# Rattus norvegicus Mast cell carboxypeptidase A (Cpa3) [P21961]

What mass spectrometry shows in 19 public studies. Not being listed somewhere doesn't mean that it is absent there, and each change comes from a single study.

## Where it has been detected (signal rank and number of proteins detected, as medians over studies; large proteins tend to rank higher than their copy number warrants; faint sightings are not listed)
* biotube graft [rank 200 of 1600 (1 study)]
* prostate [rank 350 of 3900 (1 study)]
* skeletal muscle [rank 450 of 2600 (2 studies, 370 to 540)]
* submandibular gland [rank 750 of 4700 (1 study)]
* tibialis anterior muscle [rank 380 of 640 (1 study)]
* muscle [rank 670 of 1400 (1 study)]
* heart [rank 1200 of 4200 (7 studies, 910 to 2300)]
* heart left ventricle [rank 1100 of 3400 (3 studies, 820 to 1600)]
* lung [rank 2000 of 5100 (3 studies, 690 to 6700)]
* testis [rank 2700 of 4200 (2 studies, 1700 to 3700)]

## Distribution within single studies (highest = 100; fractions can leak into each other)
* skeletal muscle 100, lung 70, heart 42, testis 15
* skeletal muscle 100, lung 10, kidney 6, testis 4
* microvascular fragment spheroids 100, angiotumoroids 38

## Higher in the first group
* angiotumoroids of primary rat breast tumor cells co-cultured with adipose-derived microvascular fragments in low-attachment culture vs spheroids of primary rat breast tumor cells grown in low-attachment culture; angiotumoroid (tumor cells plus microvascular fragments) vs tumor cell spheroid: quantified only in Angiotumoroid (n=4)

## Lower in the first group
* angiotumoroids of primary rat breast tumor cells co-cultured with adipose-derived microvascular fragments in low-attachment culture vs spheroids of rat adipose-derived microvascular fragments grown in low-attachment culture; angiotumoroid (tumor cells plus microvascular fragments) vs microvascular fragment spheroid: 2.5x (n=4)

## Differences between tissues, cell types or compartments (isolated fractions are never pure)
* femoral bone tissue of rats; defect callus with scaffold vs contralateral bone, non-diabetic rats, 21 days: 1.8x lower (n=4)
* Rattus norvegicus; kidney vs lung: quantified only in lung (n=8, technical repeats)
* Rattus norvegicus; skeletal muscle vs liver, both fresh frozen: quantified only in muscle frozen (n=4)
* Rattus norvegicus; skeletal muscle vs heart: 2.7x higher (n=8, technical repeats)
* Rattus norvegicus; leg muscle vs kidney: 18x higher (n=4)